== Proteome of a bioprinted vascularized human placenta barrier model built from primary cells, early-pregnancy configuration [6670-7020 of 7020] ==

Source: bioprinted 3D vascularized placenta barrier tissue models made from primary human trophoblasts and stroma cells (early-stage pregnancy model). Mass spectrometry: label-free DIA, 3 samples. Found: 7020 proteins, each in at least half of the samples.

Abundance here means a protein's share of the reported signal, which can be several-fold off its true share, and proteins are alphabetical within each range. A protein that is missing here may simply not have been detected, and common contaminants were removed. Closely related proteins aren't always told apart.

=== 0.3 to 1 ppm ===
symbol	accession	protein
ABCC2	Q92887	ATP-binding cassette sub-family C member 2
ABCG1	P45844	ATP-binding cassette sub-family G member 1
ABHD17C	Q6PCB6	Alpha/beta hydrolase domain-containing protein 17C
ABITRAM	Q9NX38	Protein Abitram
ACAP3	Q96P50	Arf-GAP with coiled-coil, ANK repeat and PH domain-containing protein 3
ACTN3	Q08043	Alpha-actinin-3
ADGRE2	Q9UHX3	Adhesion G protein-coupled receptor E2
AJUBA	Q96IF1	LIM domain-containing protein ajuba
ALDH5A1	P51649	Succinate-semialdehyde dehydrogenase, mitochondrial
ALDOB	P05062	Fructose-bisphosphate aldolase B
ALKBH1	Q13686	Nucleic acid dioxygenase ALKBH1
ANKRD44	Q8N8A2	Serine/threonine-protein phosphatase 6 regulatory ankyrin repeat subunit B
APBA2	Q99767	Amyloid-beta A4 precursor protein-binding family A member 2
ARHGAP25	P42331	Rho GTPase-activating protein 25
ARHGAP32	A7KAX9	Rho GTPase-activating protein 32
ARHGAP4	P98171	Rho GTPase-activating protein 4
ARHGAP44	Q17R89	Rho GTPase-activating protein 44
ARID1B	Q8NFD5	AT-rich interactive domain-containing protein 1B
ARID2	Q68CP9	AT-rich interactive domain-containing protein 2
ARNT	P27540	Aryl hydrocarbon receptor nuclear translocator
ARRDC3	Q96B67	Arrestin domain-containing protein 3
AS3MT	Q9HBK9	Arsenite methyltransferase
ATAD2	Q6PL18	ATPase family AAA domain-containing protein 2
ATAT1	Q5SQI0	Alpha-tubulin N-acetyltransferase 1
ATF7IP	Q6VMQ6	Activating transcription factor 7-interacting protein 1
ATG14	Q6ZNE5	Beclin 1-associated autophagy-related key regulator
ATP6V0A4	Q9HBG4	V-type proton ATPase 116 kDa subunit a 4
BACC1	Q8IXM2	BPTF-associated chromatin complex component 1
BCL10	O95999	B-cell lymphoma/leukemia 10
BLTP1	Q2LD37	Bridge-like lipid transfer protein family member 1
BOK	Q9UMX3	Bcl-2-related ovarian killer protein
BTBD9	Q96Q07	BTB/POZ domain-containing protein 9
BTN3A3	O00478	Butyrophilin subfamily 3 member A3
C19orf47	Q8N9M1	Uncharacterized protein C19orf47
C2orf72	A6NCS6	Uncharacterized protein C2orf72
CAPN15	O75808	Calpain-15
CCDC117	Q8IWD4	Coiled-coil domain-containing protein 117
CCM2L	Q9NUG4	Cerebral cavernous malformations 2 protein-like
CD14	P08571	Monocyte differentiation antigen CD14
CD99L2	Q8TCZ2	CD99 antigen-like protein 2
CDC42EP1	Q00587	Cdc42 effector protein 1
CDK13	Q14004	Cyclin-dependent kinase 13
CDKN2A	P42771	Cyclin-dependent kinase inhibitor 2A
CENPV	Q7Z7K6	Centromere protein V
CEP41	Q9BYV8	Centrosomal protein of 41 kDa
CFDP1	Q9UEE9	Craniofacial development protein 1
CHCHD4	Q8N4Q1	Mitochondrial intermembrane space import and assembly protein 40
CHSY3	Q70JA7	Chondroitin sulfate synthase 3
CHTF18	Q8WVB6	Chromosome transmission fidelity protein 18 homolog
CIBAR1	A1XBS5	CBY1-interacting BAR domain-containing protein 1
CLDN3	O15551	Claudin-3
CLK3	P49761	Dual specificity protein kinase CLK3
CLOCK	O15516	Circadian locomoter output cycles protein kaput
CNST	Q6PJW8	Consortin
COIL	P38432	Coilin
COL7A1	Q02388	Collagen alpha-1(VII) chain
COMTD1	Q86VU5	Catechol O-methyltransferase domain-containing protein 1
CPEB4	Q17RY0	Cytoplasmic polyadenylation element-binding protein 4
DCP1B	Q8IZD4	mRNA-decapping enzyme 1B
DENND6A	Q8IWF6	Protein DENND6A
DHX35	Q9H5Z1	Probable ATP-dependent RNA helicase DHX35
DKK1	O94907	Dickkopf-related protein 1
DMAC2	Q9NW81	Distal membrane-arm assembly complex protein 2
DNMT3A	Q9Y6K1	DNA (cytosine-5)-methyltransferase 3A
DRAP1	Q14919	Dr1-associated corepressor
DSCC1	Q9BVC3	Sister chromatid cohesion protein DCC1
DSTYK	Q6XUX3	Dual serine/threonine and tyrosine protein kinase
DVL2	O14641	Segment polarity protein dishevelled homolog DVL-2
EEIG1	Q5T9C2	Early estrogen-induced gene 1 protein
EMB	Q6PCB8	Embigin
ERBB2	P04626	Receptor tyrosine-protein kinase erbB-2
ERBB3	P21860	Receptor tyrosine-protein kinase erbB-3
ERF	P50548	ETS domain-containing transcription factor ERF
ETNK1	Q9HBU6	Ethanolamine kinase 1
EXOC3L2	Q2M3D2	Exocyst complex component 3-like protein 2
F8A1	P23610	40-kDa huntingtin-associated protein
FBXO17	Q96EF6	F-box only protein 17
FBXO45	P0C2W1	F-box/SPRY domain-containing protein 1
FBXO9	Q9UK97	F-box only protein 9
FBXW8	Q8N3Y1	F-box/WD repeat-containing protein 8
FLRT3	Q9NZU0	Leucine-rich repeat transmembrane protein FLRT3
FOSL2	P15408	Fos-related antigen 2
FZD7	O75084	Frizzled-7
GATA3	P23771	Trans-acting T-cell-specific transcription factor GATA-3
GBP4	Q96PP9	Guanylate-binding protein 4
GDPD5	Q8WTR4	Glycerophosphodiester phosphodiesterase domain-containing protein 5
GEM	P55040	GTP-binding protein GEM
GID4	Q8IVV7	Glucose-induced degradation protein 4 homolog
GIMAP5	Q96F15	GTPase IMAP family member 5
GINM1	Q9NU53	Glycoprotein integral membrane protein 1
GON7	Q9BXV9	EKC/KEOPS complex subunit GON7
GPT2	Q8TD30	Alanine aminotransferase 2
GTPBP3	Q969Y2	5-taurinomethyluridine-[tRNA] synthase subunit GTPB3, mitochondrial
HAS2	Q92819	Hyaluronan synthase 2
HAUS3	Q68CZ6	HAUS augmin-like complex subunit 3
HDAC3	O15379	Histone deacetylase 3
HEXIM1	O94992	Protein HEXIM1
HRH1	P35367	Histamine H1 receptor
IDS	P22304	Iduronate 2-sulfatase
IL13RA1	P78552	Interleukin-13 receptor subunit alpha-1
ILRUN	Q9H6K1	Protein ILRUN
INTS14	Q96SY0	Integrator complex subunit 14
IRF2BPL	Q9H1B7	Probable E3 ubiquitin-protein ligase IRF2BPL
JPH2	Q9BR39	Junctophilin-2
KDELR2	P33947	ER lumen protein-retaining receptor 2
KDM4A	O75164	Lysine-specific demethylase 4A
KIAA0513	O60268	Uncharacterized protein KIAA0513
KIF15	Q9NS87	Kinesin-like protein KIF15
KLC3	Q6P597	Kinesin light chain 3
KLHL7	Q8IXQ5	Kelch-like protein 7
KMT2C	Q8NEZ4	Histone-lysine N-methyltransferase 2C
LARP1B	Q659C4	La-related protein 1B
LARP6	Q9BRS8	La-related protein 6
LATS1	O95835	Serine/threonine-protein kinase LATS1
LIPG	Q9Y5X9	Endothelial lipase
LMBR1	Q8WVP7	Limb region 1 protein homolog
LZTR1	Q8N653	Leucine-zipper-like transcriptional regulator 1
MAGED1	Q9Y5V3	Melanoma-associated antigen D1
MAPKAPK3	Q16644	MAP kinase-activated protein kinase 3
MASTL	Q96GX5	Serine/threonine-protein kinase greatwall
MAT1A	Q00266	S-adenosylmethionine synthase isoform type-1
MDM2	Q00987	E3 ubiquitin-protein ligase Mdm2
MDP1	Q86V88	Magnesium-dependent phosphatase 1
METTL26	Q96S19	Methyltransferase-like 26
MICALL2	Q8IY33	MICAL-like protein 2
MPHOSPH6	Q99547	M-phase phosphoprotein 6
MRPL50	Q8N5N7	Large ribosomal subunit protein mL50
MRTFA	Q969V6	Myocardin-related transcription factor A
MRTFB	Q9ULH7	Myocardin-related transcription factor B
MTO1	Q9Y2Z2	5-taurinomethyluridine-[tRNA] synthase subunit MTO1, mitochondrial
MTSS1	O43312	Protein MTSS 1
NAA11	Q9BSU3	N-alpha-acetyltransferase 11
NAPB	Q9H115	Beta-soluble NSF attachment protein
NCS1	P62166	Neuronal calcium sensor 1
NDFIP2	Q9NV92	NEDD4 family-interacting protein 2
NFATC2IP	Q8NCF5	NFATC2-interacting protein
NFU1	Q9UMS0	NFU1 iron-sulfur cluster scaffold homolog, mitochondrial
NIPA1	Q7RTP0	Magnesium transporter NIPA1
NME6	O75414	Nucleoside diphosphate kinase 6
NOP10	Q9NPE3	H/ACA ribonucleoprotein complex subunit 3
NPAT	Q14207	Protein NPAT
OLFML3	Q9NRN5	Olfactomedin-like protein 3
P0DOX2	P0DOX2	Immunoglobulin alpha-2 heavy chain
PAIP2	Q9BPZ3	Polyadenylate-binding protein-interacting protein 2
PARS2	Q7L3T8	Probable proline--tRNA ligase, mitochondrial
PCBP4	P57723	Poly(rC)-binding protein 4
PCNT	O95613	Pericentrin
PDF	Q9HBH1	Peptide deformylase, mitochondrial
PEX12	O00623	Peroxisome assembly protein 12
PEX16	Q9Y5Y5	Peroxisomal membrane protein PEX16
PIBF1	Q8WXW3	Progesterone-induced-blocking factor 1
PIK3CD	O00329	Phosphatidylinositol 4,5-bisphosphate 3-kinase catalytic subunit delta isoform
PKHD1L1	Q86WI1	Fibrocystin-L
PLEKHG3	A1L390	Pleckstrin homology domain-containing family G member 3
POLRMT	O00411	DNA-directed RNA polymerase, mitochondrial
POM121	Q96HA1	Nuclear envelope pore membrane protein POM 121
POP4	O95707	Ribonuclease P protein subunit p29
PPCDC	Q96CD2	Phosphopantothenoylcysteine decarboxylase
PSME3IP1	Q9GZU8	PSME3-interacting protein
PTBP2	Q9UKA9	Polypyrimidine tract-binding protein 2
PTP4A1	Q93096	Protein tyrosine phosphatase type IVA 1
PTPN2	P17706	Tyrosine-protein phosphatase non-receptor type 2
PTPRS	Q13332	Receptor-type tyrosine-protein phosphatase S
PXMP4	Q9Y6I8	Peroxisomal membrane protein 4
RACGAP1	Q9H0H5	Rac GTPase-activating protein 1
RBKS	Q9H477	Ribokinase
RBPMS	Q93062	RNA-binding protein with multiple splicing
RELN	P78509	Reelin
RERE	Q9P2R6	Arginine-glutamic acid dipeptide repeats protein
REXO4	Q9GZR2	RNA exonuclease 4
RMDN2	Q96LZ7	Regulator of microtubule dynamics protein 2
ROBO1	Q9Y6N7	Roundabout homolog 1
RPS19BP1	Q86WX3	Active regulator of SIRT1
SCAI	Q8N9R8	Protein SCAI
SFT2D3	Q587I9	Vesicle transport protein SFT2C
SH3YL1	Q96HL8	SH3 domain-containing YSC84-like protein 1
SLC6A15	Q9H2J7	Sodium-dependent neutral amino acid transporter B(0)AT2
SMARCAL1	Q9NZC9	SWI/SNF-related matrix-associated actin-dependent regulator of chromatin subfamily A-like protein 1
SMC5	Q8IY18	Structural maintenance of chromosomes protein 5
SOS2	Q07890	Son of sevenless homolog 2
SP110	Q9HB58	Sp110 nuclear body protein
SPRY4	Q9C004	Protein sprouty homolog 4
ST3GAL2	Q16842	CMP-N-acetylneuraminate-beta-galactosamide-alpha-2,3-sialyltransferase 2
STX10	O60499	Syntaxin-10
STXBP4	Q6ZWJ1	Syntaxin-binding protein 4
SYNE3	Q6ZMZ3	Nesprin-3
TAB2	Q9NYJ8	TGF-beta-activated kinase 1 and MAP3K7-binding protein 2
TAF2	Q6P1X5	Transcription initiation factor TFIID subunit 2
TANK	Q92844	TRAF family member-associated NF-kappa-B activator
TBC1D32	Q96NH3	Protein broad-minded
TCEAL3	Q969E4	Transcription elongation factor A protein-like 3
TCEAL4	Q96EI5	Transcription elongation factor A protein-like 4
THOC7	Q6I9Y2	THO complex subunit 7
TIAM1	Q13009	Rho guanine nucleotide exchange factor TIAM1
TM7SF3	Q9NS93	Transmembrane 7 superfamily member 3
TMEM102	Q8N9M5	Transmembrane protein 102
TMEM120B	A0PK00	Transmembrane protein 120B
TMEM163	Q8TC26	Transmembrane protein 163
TMEM223	A0PJW6	Transmembrane protein 223
TMEM237	Q96Q45	Transmembrane protein 237
TNFRSF14	Q92956	Tumor necrosis factor receptor superfamily member 14
TSPYL5	Q86VY4	Testis-specific Y-encoded-like protein 5
TTL	Q8NG68	Tubulin--tyrosine ligase
TYSND1	Q2T9J0	Peroxisomal leader peptide-processing protease
UBXN8	O00124	UBX domain-containing protein 8
UNG	P13051	Uracil-DNA glycosylase
USP20	Q9Y2K6	Ubiquitin carboxyl-terminal hydrolase 20
USP43	Q70EL4	Ubiquitin carboxyl-terminal hydrolase 43
USP46	P62068	Ubiquitin carboxyl-terminal hydrolase 46
VRK3	Q8IV63	Serine/threonine-protein kinase VRK3
WASH6P	Q9NQA3	WAS protein family homolog 6
WDFY2	Q96P53	WD repeat and FYVE domain-containing protein 2
ZFAND6	Q6FIF0	AN1-type zinc finger protein 6
ZNHIT2	Q9UHR6	Zinc finger HIT domain-containing protein 2

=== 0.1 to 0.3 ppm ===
gene name	accession	protein
ABCA3	Q99758	Phospholipid-transporting ATPase ABCA3
ADAM19	Q9H013	Disintegrin and metalloproteinase domain-containing protein 19
ADGRL3	Q9HAR2	Adhesion G protein-coupled receptor L3
AGGF1	Q8N302	Angiogenic factor with G patch and FHA domains 1
ALDH1A2	O94788	Retinal dehydrogenase 2
ALDH3B1	P43353	Aldehyde dehydrogenase family 3 member B1
AMBRA1	Q9C0C7	Activating molecule in BECN1-regulated autophagy protein 1
APBB1IP	Q7Z5R6	Amyloid beta A4 precursor protein-binding family B member 1-interacting protein
ARHGEF40	Q8TER5	Rho guanine nucleotide exchange factor 40
ASF1A	Q9Y294	Histone chaperone ASF1A
ATP9B	O43861	Probable phospholipid-transporting ATPase IIB
BANP	Q8N9N5	Protein BANP
BEND3	Q5T5X7	BEN domain-containing protein 3
BLM	P54132	RecQ-like DNA helicase BLM
BRF1	Q92994	Transcription factor IIIB 90 kDa subunit
BSDC1	Q9NW68	BSD domain-containing protein 1
BTN3A2	P78410	Butyrophilin subfamily 3 member A2
BUD23	O43709	18S rRNA (guanine-N(7))-methyltransferase
C2CD2L	O14523	Phospholipid transfer protein C2CD2L
CCDC82	Q8N4S0	Coiled-coil domain-containing protein 82
CCNL2	Q96S94	Cyclin-L2
CDK5RAP2	Q96SN8	CDK5 regulatory subunit-associated protein 2
CENPB	P07199	Major centromere autoantigen B
CEP78	Q5JTW2	Centrosomal protein of 78 kDa
CFAP36	Q96G28	Cilia- and flagella-associated protein 36
CGNL1	Q0VF96	Cingulin-like protein 1
CHFR	Q96EP1	E3 ubiquitin-protein ligase CHFR
CHST7	Q9NS84	Carbohydrate sulfotransferase 7
CIT	O14578	Citron Rho-interacting kinase
CKS1B	P61024	Cyclin-dependent kinases regulatory subunit 1
CLASRP	Q8N2M8	CLK4-associating serine/arginine rich protein
CLEC2B	Q92478	C-type lectin domain family 2 member B
CMTR2	Q8IYT2	Cap-specific mRNA (nucleoside-2'-O-)-methyltransferase 2
COL8A1	P27658	Collagen alpha-1(VIII) chain
COQ8A	Q8NI60	Atypical kinase COQ8A, mitochondrial
CPSF4	O95639	Cleavage and polyadenylation specificity factor subunit 4
DCTPP1	Q9H773	dCTP pyrophosphatase 1
DMWD	Q09019	Dystrophia myotonica WD repeat-containing protein
DTX2	Q86UW9	Probable E3 ubiquitin-protein ligase DTX2
EDNRB	P24530	Endothelin receptor type B
EP400	Q96L91	E1A-binding protein p400
FAM136A	Q96C01	Protein FAM136A
FBH1	Q8NFZ0	F-box DNA helicase 1
FCF1	Q9Y324	rRNA-processing protein FCF1 homolog
FOXK2	Q01167	Forkhead box protein K2
FXN	Q16595	Frataxin, mitochondrial
GGT7	Q9UJ14	Glutathione hydrolase 7
GID8	Q9NWU2	Glucose-induced degradation protein 8 homolog
GPATCH1	Q9BRR8	G patch domain-containing protein 1
GPATCH4	Q5T3I0	G patch domain-containing protein 4
GTPBP10	A4D1E9	GTP-binding protein 10
HAUS7	Q99871	HAUS augmin-like complex subunit 7
HDGFL3	Q9Y3E1	Hepatoma-derived growth factor-related protein 3
HECW2	Q9P2P5	E3 ubiquitin-protein ligase HECW2
HEMK2	Q9Y5N5	Methyltransferase HEMK2
IFT88	Q13099	Intraflagellar transport protein 88 homolog
KIF20A	O95235	Kinesin-like protein KIF20A
KLHL5	Q96PQ7	Kelch-like protein 5
LRRC20	Q8TCA0	Leucine-rich repeat-containing protein 20
LTBP3	Q9NS15	Latent-transforming growth factor beta-binding protein 3
LYST	Q99698	Lysosomal-trafficking regulator
MCM3AP	O60318	Germinal-center associated nuclear protein
MGAT4A	Q9UM21	Alpha-1,3-mannosyl-glycoprotein 4-beta-N-acetylglucosaminyltransferase A
Mgu	P10746	Uroporphyrinogen-III synthase
MIB1	Q86YT6	E3 ubiquitin-protein ligase MIB1
MNAT1	P51948	CDK-activating kinase assembly factor MAT1
MPHOSPH8	Q99549	M-phase phosphoprotein 8
MPP2	Q14168	MAGUK p55 subfamily member 2
MRRF	Q96E11	Ribosome-recycling factor, mitochondrial
NFRKB	Q6P4R8	Nuclear factor related to kappa-B-binding protein
NFX1	Q12986	Transcriptional repressor NF-X1
NLRP10	Q86W26	NACHT, LRR and PYD domains-containing protein 10
NOP16	Q9Y3C1	Nucleolar protein 16
NOTCH4	Q99466	Neurogenic locus notch homolog protein 4
NTHL1	P78549	Endonuclease III-like protein 1
NVL	O15381	Nuclear valosin-containing protein-like
OLR1	P78380	Oxidized low-density lipoprotein receptor 1
PAAT	Q9H8K7	ATPase PAAT
PAK3	O75914	Serine/threonine-protein kinase PAK 3
PDGFC	Q9NRA1	Platelet-derived growth factor C
PHF23	Q9BUL5	PHD finger protein 23
PHYHD1	Q5SRE7	Phytanoyl-CoA dioxygenase domain-containing protein 1
PIK3R2	O00459	Phosphatidylinositol 3-kinase regulatory subunit beta
PKMYT1	Q99640	Membrane-associated tyrosine- and threonine-specific cdc2-inhibitory kinase
PLEKHB2	Q96CS7	Pleckstrin homology domain-containing family B member 2
PNMA5	Q96PV4	Paraneoplastic antigen-like protein 5
POP5	Q969H6	Ribonuclease P/MRP protein subunit POP5
POT1	Q9NUX5	Protection of telomeres protein 1
PPP1R13B	Q96KQ4	Apoptosis-stimulating of p53 protein 1
PSD3	Q9NYI0	PH and SEC7 domain-containing protein 3
RAD54L2	Q9Y4B4	Helicase ARIP4
RCHY1	Q96PM5	RING finger and CHY zinc finger domain-containing protein 1
RNASEH2B	Q5TBB1	Ribonuclease H2 subunit B
RNF146	Q9NTX7	E3 ubiquitin-protein ligase RNF146
ROR2	Q01974	Tyrosine-protein kinase transmembrane receptor ROR2
RPL26L1	Q9UNX3	Ribosomal protein uL24-like
SECISBP2	Q96T21	Selenocysteine insertion sequence-binding protein 2
SERGEF	Q9UGK8	Secretion-regulating guanine nucleotide exchange factor
SETD2	Q9BYW2	Histone-lysine N-methyltransferase SETD2
SETX	Q7Z333	Probable helicase senataxin
SH2B3	Q9UQQ2	SH2B adapter protein 3
SIX5	Q8N196	Homeobox protein SIX5
SLC29A2	Q14542	Equilibrative nucleoside transporter 2
SLC35D2	Q76EJ3	Nucleotide sugar transporter SLC35D2
SLC52A1	Q9NWF4	Solute carrier family 52, riboflavin transporter, member 1
SORBS2	O94875	Sorbin and SH3 domain-containing protein 2
STK17A	Q9UEE5	Serine/threonine-protein kinase 17A
STRADA	Q7RTN6	STE20-related kinase adapter protein alpha
TAMALIN	Q7Z6J2	Protein TAMALIN
TFAP2C	Q92754	Transcription factor AP-2 gamma
TIGD2	Q4W5G0	Tigger transposable element-derived protein 2
TONSL	Q96HA7	Tonsoku-like protein
TOX4	O94842	TOX high mobility group box family member 4
TP53	P04637	Cellular tumor antigen p53
TSPYL1	Q9H0U9	Testis-specific Y-encoded-like protein 1
TYRO3	Q06418	Tyrosine-protein kinase receptor TYRO3
VGLL1	Q99990	Transcription cofactor vestigial-like protein 1
WWP2	O00308	NEDD4-like E3 ubiquitin-protein ligase WWP2
YEATS2	Q9ULM3	YEATS domain-containing protein 2
ZBTB10	Q96DT7	Zinc finger and BTB domain-containing protein 10
ZNF428	Q96B54	Zinc finger protein 428
ZNF654	Q8IZM8	Zinc finger protein 654

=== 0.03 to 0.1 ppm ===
gene	protein id	name
BLOC1S4	Q9NUP1	Biogenesis of lysosome-related organelles complex 1 subunit 4
C1S	P09871	Complement C1s subcomponent
CCP110	O43303	Centriolar coiled-coil protein of 110 kDa
CKAP2	Q8WWK9	Cytoskeleton-associated protein 2
DENND2B	P78524	DENN domain-containing protein 2B
HVCN1	Q96D96	Voltage-gated hydrogen channel 1
KIF3C	O14782	Kinesin-like protein KIF3C
KMT2A	Q03164	Histone-lysine N-methyltransferase 2A
LIN28A	Q9H9Z2	Protein lin-28 homolog A
MID2	Q9UJV3	Probable E3 ubiquitin-protein ligase MID2
NUSAP1	Q9BXS6	Nucleolar and spindle-associated protein 1
PBX1	P40424	Pre-B-cell leukemia transcription factor 1
RLIM	Q9NVW2	E3 ubiquitin-protein ligase RLIM
SPTB	P11277	Spectrin beta chain, erythrocytic
TXNDC15	Q96J42	Thioredoxin domain-containing protein 15